Drosophila melanogaster pepCG10602 (Leukotriene A(4) hydrolase)

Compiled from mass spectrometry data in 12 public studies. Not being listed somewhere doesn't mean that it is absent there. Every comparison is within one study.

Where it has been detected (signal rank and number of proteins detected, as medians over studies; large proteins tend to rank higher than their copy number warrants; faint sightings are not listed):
testis; #360 of 5700 (1 study)
midgut; #260 of 1900 (2 studies, 200 to 320)
prepupa; #560 of 6900 (1 study)
S2 cells (Drosophila melanogaster with Cricket paralysis virus); #310 of 1400 (1 study)
S2 cells; #330 of 1400 (1 study)
larva; #710 of 5100 (2 studies, 630 to 800)
whole body; #730 of 4300 (2 studies, 650 to 800)
flight muscle; #640 of 2200 (1 study)
head; #1000 of 5100 (2 studies, 1000 to 1100)

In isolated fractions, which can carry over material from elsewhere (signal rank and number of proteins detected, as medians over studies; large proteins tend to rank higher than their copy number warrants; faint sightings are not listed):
L2-4 cells, cytoplasm; #350 of 3300 (1 study)
L2-4 cells, membranes; #600 of 3900 (1 study)
L2-4 cells, chromatin; #710 of 3400 (1 study)
L2-4 cells, soluble nuclear extract; #760 of 3800 (1 study)

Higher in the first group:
indirect flight muscles of adult Drosophila melanogaster | salm knockdown vs wild type | 1.5-fold (n=2)